== CSTF3 (Cleavage stimulation factor subunit 3), Gallus gallus ==

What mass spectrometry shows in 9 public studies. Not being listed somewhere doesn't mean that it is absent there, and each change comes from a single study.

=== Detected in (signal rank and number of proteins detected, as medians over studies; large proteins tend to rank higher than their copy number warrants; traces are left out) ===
- midbrain [no. 2100 of 5800 (1 study)]
- chondrogenic micromass culture [no. 2200 of 5900 (1 study)]
- brain [no. 2300 of 6300 (1 study)]
- DT40 cells [no. 2300 of 5100 (2 studies, 2100 to 2500)]
- liver [no. 3300 of 5300 (1 study)]
- bursa of Fabricius (Gallus gallus with Reticuloendotheliosis virus) [no. 3500 of 5600 (1 study)]

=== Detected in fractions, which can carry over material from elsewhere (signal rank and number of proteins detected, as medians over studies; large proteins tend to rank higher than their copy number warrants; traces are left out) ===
- DT40 cells, chromatin [no. 1100 of 4200 (1 study)]

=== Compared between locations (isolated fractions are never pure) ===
- Gallus gallus embryo cells; migrasomes (collagen) vs cell body: 1.8× lower (n=3)
- Gallus gallus embryo cells; migrasomes (trypsin) vs cell body: 1.6× lower (n=2)

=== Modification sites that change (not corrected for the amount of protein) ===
- S692 phosphorylation (Q5F4A0): chicken embryos (blastoderm); 4 h incubation at 37.8 °C vs diapause: 1.3× lower (n=3)